Title: YME1L1, YME1 like 1 ATPase, Chlorocebus sabaeus

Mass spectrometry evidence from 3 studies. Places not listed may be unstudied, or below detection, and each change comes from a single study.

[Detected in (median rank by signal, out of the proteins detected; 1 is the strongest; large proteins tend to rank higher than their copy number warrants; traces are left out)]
COS-7 cells: #1800 of 7900 (1 study)
Vero E6 cells (Chlorocebus sabaeus with Severe acute respiratory syndrome coronavirus 2): #2500 of 5300 (2 studies, 2000 to 3000)
Vero E6 cells: #2800 of 6100 (1 study)